Title: Arabidopsis thaliana At1g53430 – Probable LRR receptor-like serine/threonine-protein kinase At1g53430

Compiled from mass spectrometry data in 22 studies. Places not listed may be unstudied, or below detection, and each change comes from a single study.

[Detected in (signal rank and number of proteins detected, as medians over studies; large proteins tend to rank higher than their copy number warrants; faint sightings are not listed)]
leaf epidermis (Arabidopsis thaliana with Fusarium graminearum); #870 of 3600 (1 study)
leaf epidermis; #960 of 3700 (1 study)
root; #1600 of 4700 (2 studies, 350 to 2800)
shoot; #1900 of 4400 (5 studies, 220 to 3900)
leaf; #2100 of 4300 (1 study)
whole plant; #2300 of 4800 (4 studies, 1600 to 4500)
seedling; #2600 of 5300 (4 studies, 2000 to 3300)
rosette; #2600 of 4600 (2 studies, 1700 to 3400)

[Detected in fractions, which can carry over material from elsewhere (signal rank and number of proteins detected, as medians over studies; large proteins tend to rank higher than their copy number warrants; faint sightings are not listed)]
root, plasma membrane; #540 of 4800 (1 study)

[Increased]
pNHP1 line vs wild type [leaves of 28-day-old Arabidopsis thaliana plants]: 2.3x (n=3)
pNHP2 line vs wild type [leaves of 28-day-old Arabidopsis thaliana plants]: 2.2x (n=3)
nitrogen starvation vs control with nitrogen, in atg5 knockout [Arabidopsis thaliana plants]: 2x (n=4)
nitrogen starvation vs control with nitrogen, in atg8 nine-gene mutant [Arabidopsis thaliana plants]: 1.5x (n=4)

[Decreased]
150 mM NaCl for 2 days vs untreated, in Col-0 [seedlings of Arabidopsis thaliana Col-0]: 2.1x (n=3)

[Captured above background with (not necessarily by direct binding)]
TurboID-YFP-LTI6b pull-down vs untagged rhm1-1 background [streptavidin pull-downs from biotin-treated rhm1-1 mutant seedlings expressing TurboID-YFP-LTI6b vs streptavidin pull-downs from biotin-treated rhm1-1 mutant seedlings without TurboID construct]: quantified only in LTI6b in rhm1-1 (n=3)
TurboID-ROP6 pull-down vs TurboID-YFP alone, both mock-treated [streptavidin pull-downs from 7-day-old Arabidopsis thaliana seedlings expressing TurboID-Venus-ROP6 vs streptavidin pull-downs from 7-day-old Arabidopsis thaliana seedlings expressing TurboID-YFP]: quantified only in ROP6 mock (n=3)
TurboID-ROP6 pull-down vs TurboID-YFP alone, both IAA-treated [streptavidin pull-downs from 7-day-old Arabidopsis thaliana seedlings expressing TurboID-Venus-ROP6 vs streptavidin pull-downs from 7-day-old Arabidopsis thaliana seedlings expressing TurboID-YFP]: 3.2x (n=3)
NRL5-miniTurbo pull-down vs promoter-only YFP-miniTurbo, both on control plates [miniTurbo proximity-labelling pull-downs from Arabidopsis thaliana seedlings]: 3.5x (n=6)
NRL5-miniTurbo pull-down vs promoter-only YFP-miniTurbo, both under low water potential [miniTurbo proximity-labelling pull-downs from Arabidopsis thaliana seedlings]: 3.7x (n=4)
NRL5 P335L-miniTurbo pull-down vs promoter-only YFP-miniTurbo, both on control plates [miniTurbo proximity-labelling pull-downs from Arabidopsis thaliana seedlings]: 2.8x (n=6)